Title: Rattus norvegicus Sp110 nuclear body protein (Sp110)

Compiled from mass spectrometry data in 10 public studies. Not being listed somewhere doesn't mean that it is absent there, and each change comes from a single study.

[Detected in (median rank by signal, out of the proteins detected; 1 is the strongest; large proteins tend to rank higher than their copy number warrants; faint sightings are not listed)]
• thymus — rank 2000 of 3800 (1 study)
• spleen — rank 1800 of 2600 (1 study)
• R28 cells — rank 2500 of 4200 (1 study)
• NR8383 cells — rank 3100 of 6000 (1 study)
• INS-1E cells — rank 4300 of 10000 (1 study)
• heart — rank 4300 of 6500 (2 studies, 4100 to 4600)

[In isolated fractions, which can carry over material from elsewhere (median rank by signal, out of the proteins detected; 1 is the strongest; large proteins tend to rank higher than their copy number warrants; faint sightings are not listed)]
• INS-1E cells, nucleus — rank 1100 of 9300 (1 study)

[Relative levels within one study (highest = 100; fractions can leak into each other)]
• fractions of INS-1E cells: nucleus 100, membranes 12, whole 11

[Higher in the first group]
• neonatal rat ventricular myocytes in culture | Tbx18 transduction vs GFP transduction | 2.4x (n=5)

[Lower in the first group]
• rat INS-1E insulinoma cells | thapsigargin 200 nM (24 h) vs untreated | 1.3x (n=2)
• membrane-enriched fraction of rat L6 myoblast cell line differentiated into myotubes | 7-day myotubes vs undifferentiated myoblasts | 1.4x (n=3)

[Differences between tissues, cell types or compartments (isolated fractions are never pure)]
• Rattus norvegicus INS-1E cells | nucleus vs total lysate | 8.6x higher (n=3)